RSRC2, SMAP domain-containing protein, Gallus gallus

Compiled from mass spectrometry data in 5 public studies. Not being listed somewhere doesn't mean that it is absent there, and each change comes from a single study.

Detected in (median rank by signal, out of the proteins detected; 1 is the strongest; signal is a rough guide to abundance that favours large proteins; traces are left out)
• DT40 cells; no. 1900 of 6100 (1 study)
• bursa of Fabricius (Gallus gallus with Reticuloendotheliosis virus); no. 2700 of 5600 (1 study)
• chondrogenic micromass culture; no. 3900 of 5900 (1 study)

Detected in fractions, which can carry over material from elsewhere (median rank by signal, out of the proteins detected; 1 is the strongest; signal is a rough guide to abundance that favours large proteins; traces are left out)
• DT40 cells, chromatin; no. 920 of 4200 (1 study)

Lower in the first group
• chondrogenic micromass cultures from chicken embryonic limb bud chondroprogenitor cells | day 15 vs day 1 of chondrogenic culture | 3.9x (n=3)
• chondrogenic micromass cultures from chicken embryonic limb bud chondroprogenitor cells | day 6 vs day 1 of chondrogenic culture | quantified only in Day 1 (n=3)

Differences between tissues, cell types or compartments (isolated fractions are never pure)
• Gallus gallus embryo cells | migrasomes (collagen) vs cell body | 2.2x lower (n=3)
• Gallus gallus embryo cells | migrasomes (trypsin) vs cell body | 2.3x lower (n=2)